At1g04340 (thale cress) hypothetical protein in Arabidopsis thaliana

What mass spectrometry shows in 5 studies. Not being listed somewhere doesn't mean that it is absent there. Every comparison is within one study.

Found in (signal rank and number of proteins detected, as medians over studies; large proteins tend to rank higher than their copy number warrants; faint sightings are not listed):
• root	no. 1300 of 7100 (2 studies, 1200 to 1400)
• seed	no. 2100 of 7800 (1 study)

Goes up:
• seeds of Arabidopsis thaliana accession Cvi-0 vs seeds of Arabidopsis thaliana accession Col-0; Cvi-0 vs Col-0, imbibed seeds, monosomal fraction: 2.6× (n=3)

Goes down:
• Arabidopsis thaliana Col-0 plants; carbon starvation vs control with carbon: 1.8× (n=4)
• Arabidopsis thaliana plants; nitrogen starvation vs control with nitrogen, in atg7 knockout: 1.7× (n=4)
• Arabidopsis thaliana plants; nitrogen starvation vs control with nitrogen, in atg8 nine-gene mutant: 1.6× (n=4)